Title: IDP3 Isocitrate dehydrogenase [NADP], Saccharomyces cerevisiae

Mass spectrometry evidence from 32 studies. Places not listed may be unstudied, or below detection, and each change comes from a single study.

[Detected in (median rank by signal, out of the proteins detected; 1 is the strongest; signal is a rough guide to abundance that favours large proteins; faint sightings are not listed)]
cultured cells | rank 950 of 3600 (26 studies, middle half 540 to 1700)

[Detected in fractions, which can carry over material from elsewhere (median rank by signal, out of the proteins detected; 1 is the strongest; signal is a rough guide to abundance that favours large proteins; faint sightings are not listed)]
cultured cells, mitochondria | rank 260 of 2500 (2 studies, 250 to 270)

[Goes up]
Saccharomyces cerevisiae BY4741 cells; 2 h glycerol at 37°C vs glucose, wild type: 6-fold (n=4)
whole cells of Saccharomyces cerevisiae strain BY4741; oleate vs glucose as carbon source: 6.3-fold (n=4)

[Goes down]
Saccharomyces cerevisiae chemostat cultures at dilution rate 0.2 per hour; nitrogen limitation (C/N 30) vs carbon limitation: 3.6-fold (n=2)
Saccharomyces cerevisiae chemostat cultures at dilution rate 0.2 per hour; nitrogen limitation (C/N 50) vs carbon limitation: 4.1-fold (n=2)
Saccharomyces cerevisiae chemostat cultures at dilution rate 0.2 per hour; nitrogen limitation (C/N 115) vs carbon limitation: 3.2-fold (n=2)
glucose-limited chemostat cultures of Saccharomyces cerevisiae CEN.PK113-7D; two-compartment scale-down system with glucose gradients vs single well-mixed chemostat: 1.7-fold (n=18)
Saccharomyces cerevisiae cells; 2 h recovery vs YPE growth, wild type: 1.6-fold (n=3)
haploid Saccharomyces cerevisiae cells grown in SCD medium; prior heat shock vs no heat shock, 1 h glucose starvation: 1.9-fold (n=4)

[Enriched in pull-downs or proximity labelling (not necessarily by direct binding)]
cobalt-affinity pull-downs from UV-irradiated Saccharomyces cerevisiae W303 cells; His-Hsc82 pull-down vs untagged strain pull-down: quantified only in His-Hsc82 WT (n=3)
streptavidin pull-downs of biotinylated proteins from isolated mitochondria of Saccharomyces cerevisiae; intermembrane space APEX vs no APEX, wild type: quantified only in WT IMS-APEX (n=4)